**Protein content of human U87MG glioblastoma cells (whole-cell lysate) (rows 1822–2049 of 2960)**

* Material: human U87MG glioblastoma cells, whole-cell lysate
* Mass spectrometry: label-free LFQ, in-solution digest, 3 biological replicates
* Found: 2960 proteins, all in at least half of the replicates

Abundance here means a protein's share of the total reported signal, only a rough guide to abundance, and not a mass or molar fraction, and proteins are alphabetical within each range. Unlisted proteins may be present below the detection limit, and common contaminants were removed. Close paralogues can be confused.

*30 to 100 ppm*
Gene,Name
ACOX3,Peroxisomal acyl-coenzyme A oxidase 3
CDK1,Cyclin-dependent kinase 1
CIAPIN1,Anamorsin
CNOT3,CCR4-NOT transcription complex subunit 3
CPSF6,Cleavage and polyadenylation specificity factor subunit 6
HIP1,Huntingtin-interacting protein 1
IL6,Interleukin-6
MCAM,Cell surface glycoprotein MUC18
MMAB,Corrinoid adenosyltransferase MMAB
MRPL53,Large ribosomal subunit protein mL53
NOTCH2,Neurogenic locus notch homolog protein 2
NPTN,Neuroplastin
P3H3,Prolyl 3-hydroxylase 3
PCCA,"Propionyl-CoA carboxylase alpha chain, mitochondrial"
RETSAT,"All-trans-retinol 13,14-reductase"
RPAP3,RNA polymerase II-associated protein 3
SCO1,"Protein SCO1 homolog, mitochondrial"
SPATS2L,SPATS2-like protein
SRSF11,Serine/arginine-rich splicing factor 11
TRIO,Triple functional domain protein
UBL4A,Ubiquitin-like protein 4A
YLPM1,YLP motif-containing protein 1

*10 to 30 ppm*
Gene name,Description
AASS,"Alpha-aminoadipic semialdehyde synthase, mitochondrial"
ABCC4,ATP-binding cassette sub-family C member 4
ABHD10,"Palmitoyl-protein thioesterase ABHD10, mitochondrial"
ACOT13,Acyl-coenzyme A thioesterase 13
ACSS3,"Acyl-CoA synthetase short-chain family member 3, mitochondrial"
ACY1,Aminoacylase-1
ADI1,Acireductone dioxygenase
AIMP2,Aminoacyl tRNA synthase complex-interacting multifunctional protein 2
ALAD,Delta-aminolevulinic acid dehydratase
ALDH16A1,Aldehyde dehydrogenase family 16 member A1
APOO,MICOS complex subunit MIC26
ARFGAP2,ADP-ribosylation factor GTPase-activating protein 2
ARHGEF7,Rho guanine nucleotide exchange factor 7
ATAD3B,ATPase family AAA domain-containing protein 3B
ATP2C1,Calcium-transporting ATPase type 2C member 1
ATP5MK,"ATP synthase F(0) complex subunit k, mitochondrial"
ATP6V0A1,V-type proton ATPase 116 kDa subunit a 1
BAZ1B,Tyrosine-protein kinase BAZ1B
BROX,BRO1 domain-containing protein BROX
CARD19,Caspase recruitment domain-containing protein 19
CD47,Leukocyte surface antigen CD47
CDC42EP4,Cdc42 effector protein 4
CDH2,Cadherin-2
CEBPB,CCAAT/enhancer-binding protein beta
CEP170,Centrosomal protein of 170 kDa
CERT1,Ceramide transfer protein
CHERP,Calcium homeostasis endoplasmic reticulum protein
CIAO1,Probable cytosolic iron-sulfur protein assembly protein CIAO1
CIRBP,Cold-inducible RNA-binding protein
CLASP1,CLIP-associating protein 1
CLMP,CXADR-like membrane protein
CLPX,"ATP-dependent clpX-like chaperone, mitochondrial"
CPD,Carboxypeptidase D
CPT2,"Carnitine O-palmitoyltransferase 2, mitochondrial"
CSNK2A2,Casein kinase II subunit alpha'
CSTF2T,Cleavage stimulation factor subunit 2 tau variant
CYRIA,CYFIP-related Rac1 interactor A
CZIB,CXXC motif containing zinc binding protein
DCTPP1,dCTP pyrophosphatase 1
DCXR,L-xylulose reductase
DDX19A/DDX19B,ATP-dependent RNA helicase DDX19A
DDX42,ATP-dependent RNA helicase DDX42
DDX46,Probable ATP-dependent RNA helicase DDX46
DDX47,Probable ATP-dependent RNA helicase DDX47
DDX54,ATP-dependent RNA helicase DDX54
DHCR7,7-dehydrocholesterol reductase
DHRS7,Dehydrogenase/reductase SDR family member 7
DLAT,"Dihydrolipoyllysine-residue acetyltransferase component of pyruvate dehydrogenase complex, mitochondrial"
DNER,Delta and Notch-like epidermal growth factor-related receptor
DRG2,Developmentally-regulated GTP-binding protein 2
DYNLT3,Dynein light chain Tctex-type 3
EARS2,"Nondiscriminating glutamyl-tRNA synthetase EARS2, mitochondrial"
ECE1,Endothelin-converting enzyme 1
EDC3,Enhancer of mRNA-decapping protein 3
EHD4,EH domain-containing protein 4
EIF2B5,Translation initiation factor eIF2B subunit epsilon
ENOPH1,Enolase-phosphatase E1
EXOC1,Exocyst complex component 1
EXOC2,Exocyst complex component 2
EXOC8,Exocyst complex component 8
FADD,FAS-associated death domain protein
FAHD1,"Oxaloacetate tautomerase FAHD1, mitochondrial"
FAM114A2,Protein FAM114A2
FIS1,Mitochondrial fission 1 protein
FMNL3,Formin-like protein 3
FXR2,RNA-binding protein FXR2
GAK,Cyclin-G-associated kinase
GALM,Galactose mutarotase
GALNT2,Polypeptide N-acetylgalactosaminyltransferase 2
GAR1,H/ACA ribonucleoprotein complex subunit 1
GCLC,Glutamate--cysteine ligase catalytic subunit
GCLM,Glutamate--cysteine ligase regulatory subunit
GEMIN5,Gem-associated protein 5
GNE,Bifunctional UDP-N-acetylglucosamine 2-epimerase/N-acetylmannosamine kinase
GRIPAP1,GRIP1-associated protein 1
GSTM2,Glutathione S-transferase Mu 2
HAT1,Histone acetyltransferase type B catalytic subunit
HEXA,Beta-hexosaminidase subunit alpha
HLA-DPA1,"HLA class II histocompatibility antigen, DP alpha 1 chain"
HMBS,Porphobilinogen deaminase
HSDL2,Hydroxysteroid dehydrogenase-like protein 2
ILKAP,Integrin-linked kinase-associated serine/threonine phosphatase 2C
ISOC1,Isochorismatase domain-containing protein 1
ITGB3,Integrin beta-3
ITPR1,"Inositol 1,4,5-trisphosphate-gated calcium channel ITPR1"
KIF13B,Kinesin-like protein KIF13B
KIF2A,Kinesin-like protein KIF2A
KPNA3,Importin subunit alpha-4
LACTB2,Endoribonuclease LACTB2
LAMTOR3,Ragulator complex protein LAMTOR3
LGMN,Legumain
LIMS1,LIM and senescent cell antigen-like-containing domain protein 1
LOXL2,Lysyl oxidase homolog 2
LRRC40,Leucine-rich repeat-containing protein 40
MAGED2,Melanoma-associated antigen D2
MAN2A1,Alpha-mannosidase 2
MAP2,Microtubule-associated protein 2
MAP7D1,MAP7 domain-containing protein 1
MCRIP1,Mapk-regulated corepressor-interacting protein 1
MRPL2,Large ribosomal subunit protein uL2m
MRPL4,Large ribosomal subunit protein uL4m
MRPL40,Large ribosomal subunit protein mL40
MRPL46,Large ribosomal subunit protein mL46
MRPL47,Large ribosomal subunit protein uL29m
MRPS22,Small ribosomal subunit protein mS22
MRTO4,mRNA turnover protein 4 homolog
MSH2,DNA mismatch repair protein Msh2
MTA2,Metastasis-associated protein MTA2
MTX2,Metaxin-2
MVK,Mevalonate kinase
MYLK,"Myosin light chain kinase, smooth muscle"
MYO9B,Unconventional myosin-IXb
NCOA5,Nuclear receptor coactivator 5
NDUFA12,NADH dehydrogenase [ubiquinone] 1 alpha subcomplex subunit 12
NDUFA7,NADH dehydrogenase [ubiquinone] 1 alpha subcomplex subunit 7
NDUFB3,NADH dehydrogenase [ubiquinone] 1 beta subcomplex subunit 3
NDUFS4,"NADH dehydrogenase [ubiquinone] iron-sulfur protein 4, mitochondrial"
NENF,Neudesin
NLN,"Neurolysin, mitochondrial"
NNT,"NAD(P) transhydrogenase, mitochondrial"
NOC3L,Nucleolar complex protein 3 homolog
NRDC,Nardilysin
NUP205,Nuclear pore complex protein Nup205
OSTF1,Osteoclast-stimulating factor 1
PALLD,Palladin
PCID2,PCI domain-containing protein 2
PDCD11,Protein RRP5 homolog
PDGFRB,Platelet-derived growth factor receptor beta
PDPR,"Pyruvate dehydrogenase phosphatase regulatory subunit, mitochondrial"
PGM2,Phosphopentomutase
PIP4K2A,Phosphatidylinositol 5-phosphate 4-kinase type-2 alpha
PLAA,Phospholipase A-2-activating protein
PLAUR,Urokinase plasminogen activator surface receptor
PNO1,RNA-binding protein PNO1
PNPLA6,Patatin-like phospholipase domain-containing protein 6
POLE3,DNA polymerase epsilon subunit 3
POLR2I,DNA-directed RNA polymerase II subunit RPB9
PPFIA1,Liprin-alpha-1
PPIH,Peptidyl-prolyl cis-trans isomerase H
PPIL1,Peptidyl-prolyl cis-trans isomerase-like 1
PPP3CA,Protein phosphatase 3 catalytic subunit alpha
PRPF3,U4/U6 small nuclear ribonucleoprotein Prp3
PRPF40A,Pre-mRNA-processing factor 40 homolog A
PRPSAP1,Phosphoribosyl pyrophosphate synthase-associated protein 1
PSMB8,Proteasome subunit beta type-8
PSPC1,Paraspeckle component 1
PTPN12,Tyrosine-protein phosphatase non-receptor type 12
PTRH1,Peptidyl-tRNA hydrolase
RABGGTA,Geranylgeranyl transferase type-2 subunit alpha
RAE1,mRNA export factor RAE1
RANBP3,Ran-binding protein 3
RAP2B,Ras-related protein Rap-2b
RASA1,Ras GTPase-activating protein 1
RBM25,RNA-binding protein 25
RBM28,RNA-binding protein 28
RDH14,Retinol dehydrogenase 14
RDX,Radixin
RELA,Transcription factor p65
RNMT,mRNA cap guanine-N(7) methyltransferase
RPA2,Replication protein A 32 kDa subunit
RRAGA,Ras-related GTP-binding protein A
RRP1,Ribosomal RNA processing protein 1 homolog A
SART3,"Spliceosome associated factor 3, U4/U6 recycling protein"
SEC24A,Protein transport protein Sec24A
SEPHS1,"Selenide, water dikinase 1"
SF3B5,Splicing factor 3B subunit 5
SGTB,Small glutamine-rich tetratricopeptide repeat-containing protein beta
SH3GLB1,Endophilin-B1
SH3GLB2,Endophilin-B2
SLAIN2,SLAIN motif-containing protein 2
SLC1A4,Neutral amino acid transporter A
SLC25A6,ADP/ATP translocase 3
SLC27A4,Long-chain fatty acid transport protein 4
SLC35B2,Adenosine 3'-phospho 5'-phosphosulfate transporter 1
SLC4A2,Anion exchange protein 2
SMARCA1,SWI/SNF-related matrix-associated actin-dependent regulator of chromatin subfamily A member 1
SRA1,Steroid receptor RNA activator 1
SRR,Serine racemase
STAT3,Signal transducer and activator of transcription 3
STRN,Striatin
SUGT1,Protein SGT1 homolog
SVIP,Small VCP/p97-interacting protein
TBC1D15,TBC1 domain family member 15
TBC1D17,TBC1 domain family member 17
TBRG4,FAST kinase domain-containing protein 4
TEX10,Testis-expressed protein 10
TIMM10,Mitochondrial import inner membrane translocase subunit Tim10
TM9SF3,Transmembrane 9 superfamily member 3
TNFRSF10B,Tumor necrosis factor receptor superfamily member 10B
UBA5,Ubiquitin-like modifier-activating enzyme 5
UBE2V2,Ubiquitin-conjugating enzyme E2 variant 2
UBQLN2,Ubiquilin-2
USP15,Ubiquitin carboxyl-terminal hydrolase 15
UTRN,Utrophin
UXS1,UDP-glucuronic acid decarboxylase 1
VPS28,Vacuolar protein sorting-associated protein 28 homolog
WBP11,WW domain-binding protein 11
WDR11,WD repeat-containing protein 11
WDR18,WD repeat-containing protein 18
WDR26,WD repeat-containing protein 26
WNK1,Serine/threonine-protein kinase WNK1
YARS2,"Tyrosine--tRNA ligase, mitochondrial"
YKT6,Synaptobrevin homolog YKT6
YTHDF2,YTH domain-containing family protein 2
ZC3H4,Zinc finger CCCH domain-containing protein 4
ZMPSTE24,CAAX prenyl protease 1 homolog